Title: BT_0083 HEPN_RiboL-PSP domain-containing protein, Bacteroides thetaiotaomicron

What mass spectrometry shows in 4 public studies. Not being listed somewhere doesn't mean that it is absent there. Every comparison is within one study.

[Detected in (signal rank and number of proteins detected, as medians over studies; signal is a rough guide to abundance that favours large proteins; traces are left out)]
• cultured cells (Bacteroides thetaiotaomicron with Agathobacter rectalis)	rank 910 of 2000 (1 study)
• cultured cells	rank 970 of 1900 (4 studies, 430 to 1200)

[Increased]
• Bacteroides thetaiotaomicron VPI-5482 cultures in minimal medium | egg-white protein vs glucose as sole carbon source | 2.9-fold (n=3)
• Bacteroides thetaiotaomicron VPI-5482 cultures in minimal medium | mucin vs glucose as sole carbon source | 2.5-fold (n=3)
• Bacteroides thetaiotaomicron VPI-5482 cultures in minimal medium | soy protein vs glucose as sole carbon source | 2.7-fold (n=3)
• whole cells of Bacteroides thetaiotaomicron VPI-5482 | rokA (glucokinase) deletion vs wild type | 1.7-fold (n=5)
• whole cells of Bacteroides thetaiotaomicron VPI-5482 | rokA deletion in ppGpp0 background vs ppGpp0 alone | 1.9-fold (n=6)